## PG 38:7

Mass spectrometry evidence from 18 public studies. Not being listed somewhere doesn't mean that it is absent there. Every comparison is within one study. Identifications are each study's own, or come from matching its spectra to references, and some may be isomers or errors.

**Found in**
liver (Mus musculus)  3 studies
Huh-7 Lok cells (Homo sapiens)  2 studies
kidney (Mus musculus)  2 studies
sciatic nerve (Mus musculus)  2 studies
skeletal muscle (Mus musculus)  2 studies
Huh7 cells (Homo sapiens)  1 study
GSC 8-11 cells (Homo sapiens)  1 study
BT-549 cells (Homo sapiens)  1 study
hepatocytes (Homo sapiens)  1 study
brain organoids (Homo sapiens)  1 study
Hep3B cells (Homo sapiens)  1 study
blood plasma (Mus musculus)  1 study
retina (Mus musculus)  1 study
dorsal root ganglion (Mus musculus)  1 study
epididymal adipose tissue (Mus musculus)  1 study
cerebral cortex (Mus musculus)  1 study
Neuro2A cells (Mus musculus)  1 study
heart (Mus musculus)  1 study
distal colon (Rattus norvegicus)  1 study

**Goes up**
eleostearic acid (25 µM, 8 h) vs vehicle, both with non-targeting siRNA, in human BT-549 breast cancer cells: 2.2-fold (n=3)
eleostearic acid (25 µM, 8 h) vs vehicle, both with ACSL1 siRNA, in human BT-549 breast cancer cells: 1.6-fold (n=3)
aged (112 weeks) vs young (8 weeks), in cerebral cortex of male C57BL/6J mice: 1.8-fold (n=5)
mdx/mTR vs wild type, in tibialis anterior muscle of mice: 3-fold (n=6)